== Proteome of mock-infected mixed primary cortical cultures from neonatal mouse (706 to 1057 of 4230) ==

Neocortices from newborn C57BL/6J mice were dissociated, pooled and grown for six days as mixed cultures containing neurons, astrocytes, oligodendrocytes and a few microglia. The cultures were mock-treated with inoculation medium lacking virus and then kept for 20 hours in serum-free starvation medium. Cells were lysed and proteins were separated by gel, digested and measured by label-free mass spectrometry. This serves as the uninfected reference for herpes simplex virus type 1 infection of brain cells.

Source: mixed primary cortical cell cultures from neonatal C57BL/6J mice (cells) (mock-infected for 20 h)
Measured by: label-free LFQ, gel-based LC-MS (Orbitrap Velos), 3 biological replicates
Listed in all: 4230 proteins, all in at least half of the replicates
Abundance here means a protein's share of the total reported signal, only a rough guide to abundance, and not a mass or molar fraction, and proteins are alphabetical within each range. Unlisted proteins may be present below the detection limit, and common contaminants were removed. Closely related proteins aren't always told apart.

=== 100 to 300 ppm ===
ATP-binding cassette sub-family D member 3 (Abcd3); Costars family protein ABRACL (Abracl); Short-chain specific acyl-CoA dehydrogenase, mitochondrial (Acads); Short/branched chain specific acyl-CoA dehydrogenase, mitochondrial (Acadsb); Cytoplasmic aconitate hydratase (Aco1); Acyl-coenzyme A thioesterase 2, mitochondrial (Acot2); Cytosolic acyl coenzyme A thioester hydrolase (Acot7); Acetyl-coenzyme A synthetase 2-like, mitochondrial (Acss1); Alpha-adducin (Add1); Alcohol dehydrogenase class-3 (Adh5); Adenylosuccinate lyase (Adsl); Adenylosuccinate synthetase isozyme 2 (Adss2); Glycogen debranching enzyme (Agl); Activator of 90 kDa heat shock protein ATPase homolog 1 (Ahsa1); aldose reductase (Akr1b10); Delta-1-pyrroline-5-carboxylate synthase (Aldh18a1); Mitochondrial 10-formyltetrahydrofolate dehydrogenase (Aldh1l2); Aldehyde dehydrogenase family 3 member A2 (Aldh3a2); Methylmalonate-semialdehyde/malonate-semialdehyde dehydrogenase [acylating], mitochondrial (Aldh6a1).
Acidic leucine-rich nuclear phosphoprotein 32 family member B (Anp32b); Acidic leucine-rich nuclear phosphoprotein 32 family member E (Anp32e); Annexin A3 (Anxa3); Annexin A7 (Anxa7); AP-1 complex subunit mu-1 (Ap1m1); AP-2 complex subunit mu (Ap2m1); DNA repair nuclease/redox regulator APEX1 (Apex1); Adipocyte plasma membrane-associated protein (Apmap); Apolipoprotein E (Apoe); DCC-interacting protein 13-beta (Appl2); ADP-ribosylation factor 4 (Arf4); ADP-ribosylation factor 5 (Arf5); Rho GTPase-activating protein 1 (Arhgap1); Armadillo repeat-containing protein 10 (Armc10); Actin-related protein 2/3 complex subunit 5 (Arpc5); Acid ceramidase (Asah1); ATP synthase F(1) complex subunit epsilon, mitochondrial (Atp5f1e); ATPase inhibitor, mitochondrial (Atp5if1); ATP synthase F(0) complex subunit k, mitochondrial (Atp5mk).
V-type proton ATPase subunit C 1 (Atp6v1c1); V-type proton ATPase subunit H (Atp6v1h); Barrier-to-autointegration factor (Banf1); B-cell receptor-associated protein 31 (Bcap31); D-beta-hydroxybutyrate dehydrogenase, mitochondrial (Bdh1); Flavin reductase (NADPH) (Blvrb); Serine hydrolase BPHL (Bphl); 3'(2'),5'-bisphosphate nucleotidase 1 (Bpnt1); eIF5-mimic protein 2 (Bzw1); Carbonic anhydrase 2 (Ca2); Calcium-binding protein 39 (Cab39); Multifunctional protein CAD (Cad); Calumenin (Calu); Calcium/calmodulin-dependent protein kinase type II subunit beta (Camk2b); Calpain-2 catalytic subunit (Capn2); Calpain small subunit 1 (Capns1); Caspase-3 (Casp3); Carbonyl reductase [NADPH] 3 (Cbr3); Hsp90 co-chaperone Cdc37 (Cdc37).
Cadherin-2 (Cdh2); Cofilin-2 (Cfl2); MICOS complex subunit Mic19 (Chchd3); Chromodomain-helicase-DNA-binding protein 4 (Chd4); CDGSH iron-sulfur domain-containing protein 1 (Cisd1); Chloride intracellular channel protein 4 (Clic4); CAP-Gly domain-containing linker protein 2 (Clip2); Cytosolic non-specific dipeptidase (Cndp2); Protein canopy homolog 2 (Cnpy2); Coatomer subunit beta' (Copb2); Coatomer subunit epsilon (Cope); COP9 signalosome complex subunit 6 (Cops6); Coatomer subunit zeta-1 (Copz1); Cytochrome c oxidase subunit 6B1 (Cox6b1); Carboxypeptidase E (Cpe); Copine-3 (Cpne3); Carnitine O-palmitoyltransferase 2, mitochondrial (Cpt2); Adapter molecule crk (Crk); Crk-like protein (Crkl).
Cold shock domain-containing protein E1 (Csde1); Cystatin-B (Cstb); C-terminal-binding protein 1 (Ctbp1); Catenin alpha-1 (Ctnna1); Catenin alpha-2 (Ctnna2); Catenin beta-1 (Ctnnb1); CTP synthase 1 (Ctps1); Cullin-1 (Cul1); Cullin-3 (Cul3); Coxsackievirus and adenovirus receptor homolog (Cxadr); Cytochrome b5 (Cyb5a); Cytoplasmic FMR1-interacting protein 2 (Cyfip2); CYFIP-related Rac1 interactor B (Cyrib); Dolichyl-diphosphooligosaccharide--protein glycosyltransferase subunit DAD1 (Dad1); Lipoamide acyltransferase component of branched-chain alpha-keto acid dehydrogenase complex, mitochondrial (Dbt); Dynactin subunit 3 (Dctn3); D-dopachrome decarboxylase (Ddt); ATP-dependent RNA helicase DDX42 (Ddx42); Probable ATP-dependent RNA helicase DDX6 (Ddx6).
DnaJ homolog subfamily A member 1 (Dnaja1); DnaJ homolog subfamily A member 2 (Dnaja2); DnaJ homolog subfamily B member 11 (Dnajb11); DnaJ homolog subfamily C member 5 (Dnajc5); DnaJ homolog subfamily C member 8 (Dnajc8); Dynamin-2 (Dnm2); Dystonin (Dst); Cytoplasmic dynein 1 intermediate chain 2 (Dync1i2); Cytoplasmic dynein 1 light intermediate chain 1 (Dync1li1); Dynein light chain 2, cytoplasmic (Dynll2); Dynein light chain roadblock-type 1 (Dynlrb1); Delta(3,5)-Delta(2,4)-dienoyl-CoA isomerase, mitochondrial (Ech1); Early endosome antigen 1 (Eea1); Elongation factor 1-beta (Eef1b); EF-hand domain-containing protein D2 (Efhd2); Eukaryotic translation initiation factor 1 (Eif1); Eukaryotic translation initiation factor 2 subunit 1 (Eif2s1); Eukaryotic translation initiation factor 3 subunit C (Eif3c); Eukaryotic translation initiation factor 3 subunit F (Eif3f).
Eukaryotic translation initiation factor 3 subunit I (Eif3i); Eukaryotic translation initiation factor 3 subunit K (Eif3k); Eukaryotic translation initiation factor 3 subunit L (Eif3l); Eukaryotic translation initiation factor 3 subunit M (Eif3m); Eukaryotic translation initiation factor 4 gamma 1 (Eif4g1); Eukaryotic translation initiation factor 4 gamma 2 (Eif4g2); ELAV-like protein 3 (Elavl3); Elongin-B (Elob); ER membrane protein complex subunit 1 (Emc1); ER membrane protein complex subunit 2 (Emc2); Band 4.1-like protein 2 (Epb41l2); Mammalian ependymin-related protein 1 (Epdr1); EPM2A-interacting protein 1 (Epm2aip1); Endoplasmic reticulum-Golgi intermediate compartment protein 1 (Ergic1); Phenylalanine--tRNA ligase beta subunit (Farsb); rRNA 2'-O-methyltransferase fibrillarin (Fbl); F-box only protein 2 (Fbxo2); Peptidyl-prolyl cis-trans isomerase FKBP2 (Fkbp2); Protein farnesyltransferase/geranylgeranyltransferase type-1 subunit alpha (Fnta).
Ras GTPase-activating protein-binding protein 1 (G3bp1); Ras GTPase-activating protein-binding protein 2 (G3bp2); Glutamine amidotransferase-like class 1 domain-containing protein 3, mitochondrial (Gatd3); Lysosomal acid glucosylceramidase (Gba1); Glutamate--cysteine ligase catalytic subunit (Gclc); Beta-galactosidase (Glb1); Glycine dehydrogenase (decarboxylating), mitochondrial (Gldc); Glia maturation factor beta (Gmfb); GMP synthase [glutamine-hydrolyzing] (Gmps); N-acetylglucosamine-6-sulfatase (Gns); COP9 signalosome complex subunit 1 (Gps1); Glutathione peroxidase 1 (Gpx1); GrpE protein homolog 1, mitochondrial (Grpel1); Gelsolin (Gsn); Glutathione S-transferase omega-1 (Gsto1); H2B.U histone 2 (H2bu2/H2bc26); Histone deacetylase 2 (Hdac2); Hepatoma-derived growth factor-related protein 3 (Hdgfl3); Haloacid dehalogenase-like hydrolase domain-containing protein 2 (Hdhd2).
3-hydroxyisobutyrate dehydrogenase, mitochondrial (Hibadh); 3-hydroxyisobutyryl-CoA hydrolase, mitochondrial (Hibch); Heme oxygenase 1 (Hmox1); Heterogeneous nuclear ribonucleoprotein D-like (Hnrnpdl); Heterogeneous nuclear ribonucleoprotein U-like protein 2 (Hnrnpul2); Heterochromatin protein 1-binding protein 3 (Hp1bp3); Heat shock-related 70 kDa protein 2 (Hspa2); Isoleucine--tRNA ligase, mitochondrial (Iars2); Isocitrate dehydrogenase (Idh3b); Isocitrate dehydrogenase [NAD] subunit gamma 1, mitochondrial (Idh3g); Isopentenyl-diphosphate Delta-isomerase 1 (Idi1); Intraflagellar transport protein 22 homolog (Ift22); Cation-independent mannose-6-phosphate receptor (Igf2r); Inosine-5'-monophosphate dehydrogenase 2 (Impdh2); Importin-7 (Ipo7); Importin-9 (Ipo9); Isochorismatase domain-containing protein 1 (Isoc1); Integrin beta-1 (Itgb1); Kinesin light chain 1 (Klc1).
GTPase KRas (Kras); Protein ERGIC-53 (Lman1); Lamin-B2 (Lmnb2); Lon protease homolog, mitochondrial (Lonp1); Protein mago nashi homolog (Magoh/Magohb); Mesencephalic astrocyte-derived neurotrophic factor (Manf); Amine oxidase [flavin-containing] A (Maoa); Microtubule-associated protein 4 (Map4); DNA replication licensing factor MCM7 (Mcm7); S-methyl-5'-thioadenosine phosphorylase (Mtap); ATP synthase F(0) complex subunit 8 (Mtatp8); Mitochondrial carrier homolog 2 (Mtch2); Myeloid-derived growth factor (Mydgf); Myosin-14 (Myh14); Myosin regulatory light chain 12B (Myl12b); NAD kinase 2, mitochondrial (Nadk2); Nck-associated protein 1 (Nckap1); NADH dehydrogenase [ubiquinone] 1 alpha subcomplex subunit 12 (Ndufa12); NADH dehydrogenase [ubiquinone] 1 alpha subcomplex subunit 2 (Ndufa2).
NADH dehydrogenase [ubiquinone] 1 alpha subcomplex subunit 5 (Ndufa5); NADH dehydrogenase [ubiquinone] 1 alpha subcomplex subunit 6 (Ndufa6); Acyl carrier protein, mitochondrial (Ndufab1); NADH dehydrogenase [ubiquinone] 1 beta subcomplex subunit 3 (Ndufb3); NADH dehydrogenase [ubiquinone] 1 beta subcomplex subunit 5, mitochondrial (Ndufb5); NADH dehydrogenase [ubiquinone] 1 beta subcomplex subunit 6 (Ndufb6); NADH dehydrogenase [ubiquinone] 1 beta subcomplex subunit 8, mitochondrial (Ndufb8); NADH dehydrogenase [ubiquinone] iron-sulfur protein 4, mitochondrial (Ndufs4); Na(+)/H(+) exchange regulatory cofactor NHE-RF1 (Nherf1); Protein NipSnap homolog 1 (Nipsnap1); Protein NipSnap homolog 3B (Nipsnap3b); Omega-amidase NIT2 (Nit2); Nucleoside diphosphate kinase A (Nme1); NPC intracellular cholesterol transporter 2 (Npc2); Neuroplastin (Nptn); Sterol-4-alpha-carboxylate 3-dehydrogenase, decarboxylating (Nsdhl); Vesicle-fusing ATPase (Nsf); Nucleobindin-1 (Nucb1); Nuclear pore membrane glycoprotein 210 (Nup210).
Nuclear transport factor 2 (Nutf2); 2-oxoglutarate dehydrogenase-like, mitochondrial (Ogdhl); UDP-N-acetylglucosamine--peptide N-acetylglucosaminyltransferase 110 kDa subunit (Ogt); Platelet-activating factor acetylhydrolase IB subunit alpha1 (Pafah1b3); Protein-L-isoaspartate(D-aspartate) O-methyltransferase (Pcmt1); Prenylcysteine oxidase 1-like (Pcyox1l); Platelet-derived growth factor receptor beta (Pdgfrb); Chronophin (Pdxp); Prefoldin subunit 1 (Pfdn1); ATP-dependent 6-phosphofructokinase, muscle type (Pfkm); Serine/threonine-protein phosphatase PGAM5, mitochondrial (Pgam5); Phosphopentomutase (Pgm2); 14 kDa phosphohistidine phosphatase (Phpt1); Phosphatidylinositol-binding clathrin assembly protein (Picalm); Phosphatidylinositol transfer protein beta isoform (Pitpnb); 1-phosphatidylinositol 4,5-bisphosphate phosphodiesterase beta-1 (Plcb1); 5'-3' exonuclease PLD3 (Pld3); Plastin-3 (Pls3); DNA-directed RNA polymerase II subunit RPB1 (Polr2a).
Serine/threonine-protein phosphatase 2A 55 kDa regulatory subunit B alpha isoform (Ppp2r2a); cAMP-dependent protein kinase catalytic subunit alpha (Prkaca); Ribose-phosphate pyrophosphokinase 2 (Prps2); 26S proteasome non-ATPase regulatory subunit 14 (Psmd14); 26S proteasome non-ATPase regulatory subunit 4 (Psmd4); 26S proteasome non-ATPase regulatory subunit 5 (Psmd5); 26S proteasome non-ATPase regulatory subunit 8 (Psmd8); Proteasome activator complex subunit 2 (Psme2); Paraspeckle component 1 (Pspc1); Serine/threonine-protein phosphatase 2A activator (Ptpa); Tyrosine-protein phosphatase non-receptor type 11 (Ptpn11); Transcriptional activator protein Pur-alpha (Pura); Transcriptional regulator protein Pur-beta (Purb); Glutamine--tRNA ligase (Qars1); Dihydropteridine reductase (Qdpr); Ras-related protein Rab-10 (Rab10); Ras-related protein Rab-18 (Rab18); Ras-related protein Rab-1B (Rab1b); UV excision repair protein RAD23 homolog B (Rad23b).
RNA-binding protein Raly (Raly); Ran-specific GTPase-activating protein (Ranbp1); RNA-binding protein 3 (Rbm3); RNA-binding protein 39 (Rbm39); RNA-binding protein 8A (Rbm8a); Protein RCC2 (Rcc2); Retinol dehydrogenase 11 (Rdh11); Transforming protein RhoA (Rhoa); Ribonuclease inhibitor (Rnh1); Aminopeptidase B (Rnpep); Large ribosomal subunit protein uL16 (Rpl10/Rpl10l); Large ribosomal subunit protein eL15 (Rpl15); Large ribosomal subunit protein eL19 (Rpl19); Large ribosomal subunit protein uL14 (Rpl23); Large ribosomal subunit protein uL23 (Rpl23a); Large ribosomal subunit protein eL30 (Rpl30); Large ribosomal subunit protein eL34 (Rpl34); Large ribosomal subunit protein uL29 (Rpl35); Large ribosomal subunit protein eL33 (Rpl35a).
Small ribosomal subunit protein eS10 (Rps10); Small ribosomal subunit protein uS17 (Rps11); Small ribosomal subunit protein eS21 (Rps21); Small ribosomal subunit protein eS26 (Rps26); Small ribosomal subunit protein eS28 (Rps28); Small ribosomal subunit protein eS6 (Rps6); Ras suppressor protein 1 (Rsu1); Protein S100-A11 (S100a11); SUMO-activating enzyme subunit 1 (Sae1); Sorting and assembly machinery component 50 homolog (Samm50); Vesicle-trafficking protein SEC22b (Sec22b); Protein transport protein Sec23A (Sec23a); SEC24 homolog C, COPII coat complex component (Sec24c); Protein transport protein Sec31A (Sec31a); Methanethiol oxidase (Selenbp1/Selenbp2); Selenide, water dikinase 1 (Sephs1); Neuronal-specific septin-3 (Septin3); Septin-5 (Septin5); Splicing factor 3A subunit 1 (Sf3a1).
Splicing factor 3A subunit 3 (Sf3a3); Sideroflexin-1 (Sfxn1); Sideroflexin-3 (Sfxn3); Sideroflexin-5 (Sfxn5); Sphingosine-1-phosphate lyase 1 (Sgpl1); Small glutamine-rich tetratricopeptide repeat-containing protein alpha (Sgta); SH3 domain-binding glutamic acid-rich-like protein 3 (Sh3bgrl3); NAD-dependent protein deacetylase sirtuin-2 (Sirt2); Tricarboxylate transport protein, mitochondrial (Slc25a1); Structural maintenance of chromosomes protein 2 (Smc2); U1 small nuclear ribonucleoprotein 70 kDa (Snrnp70); U2 small nuclear ribonucleoprotein A' (Snrpa1); Small nuclear ribonucleoprotein E (Snrpe); Small nuclear ribonucleoprotein F (Snrpf); Sorting nexin-3 (Snx3); Sepiapterin reductase (Spr); Spectrin beta chain (Sptbn2); Spermidine synthase (Srm); Translocon-associated protein subunit alpha (Ssr1).
Translocon-associated protein subunit delta (Ssr4); FACT complex subunit SSRP1 (Ssrp1); Serine-threonine kinase receptor-associated protein (Strap); Syntaxin-1B (Stx1b); Syntaxin-binding protein 1 (Stxbp1); Activated RNA polymerase II transcriptional coactivator p15 (Sub1); Succinate--CoA ligase [ADP/GDP-forming] subunit alpha, mitochondrial (Suclg1); Succinate--CoA ligase [GDP-forming] subunit beta, mitochondrial (Suclg2); Protein SGT1 homolog (Sugt1); Small ubiquitin-related modifier 2 (Sumo2); FACT complex subunit SPT16 (Supt16h); Synaptotagmin-1 (Syt1); Transgelin (Tagln); Transgelin-2 (Tagln2); Threonine--tRNA ligase 1, cytoplasmic (Tars1); Tubulin-specific chaperone A (Tbca); TFG protein (Tfg); Transmembrane 9 superfamily member 3 (Tm9sf3); Transmembrane emp24 domain-containing protein 7 (Tmed7).
Transmembrane emp24 domain-containing protein 9 (Tmed9); Tropomodulin-2 (Tmod2); Thymosin beta-10 (Tmsb10); Thymosin beta-4 (Tmsb4x); Protein disulfide-isomerase TMX3 (Tmx3); Tropomyosin alpha-4 chain (Tpm4); Tubulin polymerization-promoting protein family member 3 (Tppp3); Heat shock protein 75 kDa, mitochondrial (Trap1); CCA tRNA nucleotidyltransferase 1, mitochondrial (Trnt1); Translin-associated protein X (Tsnax); Tubulin--tyrosine ligase-like protein 12 (Ttll12); Elongation factor Tu, mitochondrial (Tufm); Splicing factor U2AF 65 kDa subunit (U2af2); UDP-N-acetylhexosamine pyrophosphorylase-like protein 1 (Uap1l1); NEDD8-conjugating enzyme Ubc12 (Ube2m); Ubiquitin-conjugating enzyme E2 variant 2 (Ube2v2); Ubiquilin-2 (Ubqln2); UDP-glucose 6-dehydrogenase (Ugdh); Cytochrome b-c1 complex subunit 9 (Uqcr10).
Ubiquitin carboxyl-terminal hydrolase 7 (Usp7); Vesicle-associated membrane protein 3 (Vamp3); Vesicle-associated membrane protein-associated protein A (Vapa); Vesicle-associated membrane protein-associated protein B (Vapb); Synaptic vesicle membrane protein VAT-1 homolog (Vat1); Vacuolar protein sorting-associated protein 29 (Vps29); von Willebrand factor A domain-containing protein 5A (Vwa5a); Tryptophan--tRNA ligase, cytoplasmic (Wars1); 5'-3' exoribonuclease 2 (Xrn2); Synaptobrevin homolog YKT6 (Ykt6).